**ABCG44 – ABC transporter G family member 44, Oryza sativa**

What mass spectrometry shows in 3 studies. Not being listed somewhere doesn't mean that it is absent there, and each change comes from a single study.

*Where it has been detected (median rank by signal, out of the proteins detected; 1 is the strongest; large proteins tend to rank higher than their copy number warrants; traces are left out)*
- leaf (Oryza sativa with Magnaporthe oryzae); rank 1100 of 2300 (1 study)
- leaf; rank 4600 of 7800 (1 study)

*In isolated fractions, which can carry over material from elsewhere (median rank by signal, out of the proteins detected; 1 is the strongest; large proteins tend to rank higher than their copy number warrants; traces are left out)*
- shoot, extracellular vesicles (Oryza sativa with Rhizoctonia solani); rank 910 of 3300 (1 study)